**Fetub (Fetuin-B) in Rattus norvegicus [Q9QX79]**

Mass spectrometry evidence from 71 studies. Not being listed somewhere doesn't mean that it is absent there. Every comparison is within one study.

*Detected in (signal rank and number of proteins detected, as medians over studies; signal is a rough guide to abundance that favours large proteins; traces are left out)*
- blood plasma — #24 of 230 (3 studies, 23 to 37)
- bronchoalveolar lavage fluid — #35 of 470 (1 study)
- cerebrospinal fluid — #68 of 730 (2 studies, 36 to 99)
- blood serum — #76 of 660 (2 studies, 34 to 120)
- skin — #100 of 780 (1 study)
- right atrium — #290 of 5700 (1 study)
- cochlea — #170 of 2000 (1 study)
- left atrium — #330 of 5600 (1 study)
- urine — #210 of 1900 (1 study)
- saliva — #99 of 360 (1 study)
- submandibular gland — #420 of 4700 (1 study)
- left ventricle — #470 of 5400 (1 study)
- lung — #470 of 5100 (3 studies, 190 to 870)
- blood — #250 of 1400 (1 study)
- testis — #400 of 3000 (4 studies, 240 to 2300)
- right ventricle — #430 of 3200 (2 studies, 370 to 490)
- neurointermediate lobe of pituitary — #660 of 7400 (2 studies, 450 to 870)
- muscle — #340 of 1400 (1 study)
- trigeminal ganglion — #640 of 4800 (1 study)
- periodontal ligament — #240 of 600 (1 study)
- heart — #470 of 2100 (11 studies, middle half 420 to 600)
- heart left ventricle — #620 of 3300 (5 studies, 280 to 1600)
- spleen — #590 of 2600 (1 study)
- kidney — #810 of 4000 (6 studies, 420 to 1700)
- prostate — #900 of 3900 (1 study)
- skeletal muscle — #750 of 2600 (2 studies, 330 to 1200)
- liver — #870 of 3300 (12 studies, middle half 600 to 1100)
- heart ventricle — #750 of 2100 (1 study)
- primary hepatocytes — #780 of 2200 (1 study)
- colon — #780 of 1800 (1 study)
- thymus — #1200 of 3800 (1 study)
- heart primordium — #1800 of 7200 (1 study)
- primitive heart tube — #1900 of 7100 (1 study)
- visual cortex — #1000 of 1900 (1 study)
- ovary — #1200 of 2400 (1 study)
- spinal cord — #2100 of 5500 (4 studies, 750 to 3600)
- kidney tubules — #2300 of 5900 (1 study)
- brain — #1600 of 2800 (3 studies, 980 to 1800)
- glomerulus — #2500 of 6200 (1 study)
- lateral septum — #2000 of 3800 (1 study)
- cerebellum molecular layer — #2400 of 5100 (1 study)
- cerebellar white matter — #2400 of 4900 (1 study)
- medial prefrontal cortex — #2500 of 4500 (1 study)
- frontal cortex — #3600 of 6700 (1 study)
- hippocampus — #3100 of 4400 (3 studies, 2500 to 3100)

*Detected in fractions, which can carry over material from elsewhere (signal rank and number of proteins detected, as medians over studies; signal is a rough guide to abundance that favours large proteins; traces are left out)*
- primary hepatocytes, culture medium — #33 of 720 (1 study)
- urine, extracellular vesicles — #35 of 410 (1 study)
- blood plasma, depleted of abundant proteins — #37 of 270 (3 studies, 29 to 60)
- BxPC-3 cells, extracellular vesicles (Homo sapiens with Rattus norvegicus) — #250 of 960 (1 study)
- liver, microsomes — #640 of 5400 (1 study)

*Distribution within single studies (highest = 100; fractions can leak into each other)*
- heart 100, lung 64, testis 46, skeletal muscle 44, down to brain 4
- lung 100, skeletal muscle 30, kidney 22, testis 14
- testis 100, kidney 83, liver 79, brain 22

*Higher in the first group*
- 4 h after 13.5 min ischemia-reperfusion vs early time point, without preconditioning — left ventricular myocardium of adult male Sprague-Dawley rats — 2.5x (n=8)
- Rbm20 knockout vs wild type — ventricular heart tissue of 3-week-old rats — 2x (n=8)
- 3 h after oleic acid vs before treatment — lung tissue of rats — 5.2x (n=3)
- spinal cord injury vs sham-operated control — T10 spinal cord tissue of adult female rats — 9x (n=3)
- cryoapplication spinal cord injury site vs intact (15 h) — spinal cord of adult Sprague-Dawley rats — 11x (n=2)

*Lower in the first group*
- ischemic preconditioning vs no preconditioning, 4 h after reperfusion from 13.5 min ischemia — left ventricular myocardium of adult male Sprague-Dawley rats — 1.8x (n=8)

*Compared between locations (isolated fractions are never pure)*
- brain vs liver — Rattus norvegicus — 3.8x lower (n=3)
- defect callus with scaffold vs contralateral bone, non-diabetic rats, 21 days — femoral bone tissue of rats — 1.6x higher (n=4)
- defect callus with scaffold vs contralateral bone, diabetic rats, 21 days — femoral bone tissue of rats — 1.3x higher (n=4)
- liver vs brain — Rattus norvegicus — 8.2x higher (n=8, technical repeats)
- lung vs kidney — Rattus norvegicus — 4.2x higher (n=4)
- right atrium vs right ventricle — heart tissue of rats — 1.6x higher (n=3)
- testis vs kidney — Rattus norvegicus — 1.6x lower (n=4)